PDCD10, Programmed cell death 10, Chlorocebus sabaeus

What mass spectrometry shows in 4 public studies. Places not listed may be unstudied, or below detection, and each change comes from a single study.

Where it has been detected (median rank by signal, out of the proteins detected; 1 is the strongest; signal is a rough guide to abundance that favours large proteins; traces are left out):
- COS-7 cells: rank 1200 of 7900 (1 study)
- Vero E6 cells (Chlorocebus sabaeus with Severe acute respiratory syndrome coronavirus 2): rank 1700 of 4400 (3 studies, 640 to 2600)
- Vero E6 cells: rank 2800 of 6100 (1 study)